DG 18:2_20:0

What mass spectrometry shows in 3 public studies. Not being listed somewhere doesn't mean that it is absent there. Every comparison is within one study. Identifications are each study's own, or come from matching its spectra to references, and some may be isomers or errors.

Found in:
- fruit (Fragaria x ananassa) | 1 study
- subcutaneous adipose tissue (Homo sapiens) | 1 study
- visceral adipose tissue (Homo sapiens) | 1 study
- leaf (Lactuca sativa) | 1 study
- fruit (Malus domestica) | 1 study
- liver (Mus musculus) | 1 study
- liver tumor (Mus musculus) | 1 study
- leaf (Ocimum basilicum) | 1 study
- fruit (Solanum lycopersicum) | 1 study